**ZEAMMB73_Zm00001d015426 (V-type proton ATPase catalytic subunit A) in Zea mays**

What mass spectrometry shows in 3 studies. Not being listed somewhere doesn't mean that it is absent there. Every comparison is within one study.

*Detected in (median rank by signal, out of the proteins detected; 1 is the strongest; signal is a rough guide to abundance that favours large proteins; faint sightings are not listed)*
  root (Zea mays with Herbaspirillum seropedicae); no. 160 of 1000 (1 study)
  leaf; no. 500 of 1700 (1 study)
  callus; no. 740 of 1400 (1 study)
  embryo; no. 1000 of 1700 (1 study)